AKR1A1 Aldo-keto reductase family 1 member A1 in Oryctolagus cuniculus

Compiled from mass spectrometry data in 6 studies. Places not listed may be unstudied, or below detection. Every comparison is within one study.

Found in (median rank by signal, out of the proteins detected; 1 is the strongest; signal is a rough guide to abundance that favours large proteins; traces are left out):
liver (Oryctolagus cuniculus with Rabbit haemorrhagic disease virus)  no. 200 of 1200 (1 study)
heart left ventricle  no. 660 of 4300 (1 study)
liver  no. 340 of 800 (3 studies, 150 to 370)

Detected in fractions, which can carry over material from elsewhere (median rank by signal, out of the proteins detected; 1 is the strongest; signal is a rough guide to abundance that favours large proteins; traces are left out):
sperm, membranes  no. 94 of 680 (1 study)
brain, extracellular vesicles  no. 380 of 1600 (1 study)